**Cytochrome c oxidase subunit 5A, mitochondrial (COX5A) in Macaca mulatta**

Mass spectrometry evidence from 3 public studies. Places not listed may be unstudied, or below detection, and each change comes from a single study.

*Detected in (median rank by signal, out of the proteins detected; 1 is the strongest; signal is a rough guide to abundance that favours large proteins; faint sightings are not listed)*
* heart | #41 of 3300 (1 study)
* kidney | #85 of 5900 (1 study)
* duodenum | #90 of 5900 (1 study)
* superior temporal gyrus | #120 of 6000 (1 study)
* frontal pole | #120 of 6000 (1 study)
* hypothalamus | #130 of 6100 (1 study)
* thymus | #140 of 6800 (1 study)
* supramarginal gyrus | #130 of 6200 (1 study)
* dorsolateral prefrontal cortex | #59 of 1100 (1 study)
* hippocampus | #140 of 5800 (1 study)
* adrenal gland | #180 of 7100 (1 study)
* primary visual cortex | #77 of 1200 (1 study)
* stomach | #220 of 6600 (1 study)
* skeletal muscle | #120 of 2000 (1 study)
* facial skin | #160 of 3400 (1 study)
* ileocecum | #220 of 5300 (1 study)
* thyroid gland | #220 of 5000 (1 study)
* pancreas | #230 of 5300 (1 study)
* cecum | #260 of 6500 (1 study)
* entorhinal cortex | #120 of 1300 (1 study)
* pituitary gland | #320 of 7200 (1 study)
* liver | #340 of 4900 (1 study)
* skin of back | #420 of 5300 (1 study)
* spleen | #470 of 6400 (1 study)
* fallopian tube | #480 of 6400 (1 study)
* carotid artery | #470 of 4500 (1 study)
* ovary | #500 of 4400 (1 study)
* femoral artery | #460 of 3500 (1 study)
* aortic arch | #570 of 4800 (1 study)
* femoral vein | #520 of 3300 (1 study)
* uterus | #790 of 4800 (1 study)

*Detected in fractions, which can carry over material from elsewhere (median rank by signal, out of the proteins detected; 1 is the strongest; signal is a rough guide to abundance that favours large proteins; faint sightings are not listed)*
* prefrontal cortex, heat-stable fraction | #55 of 1200 (1 study)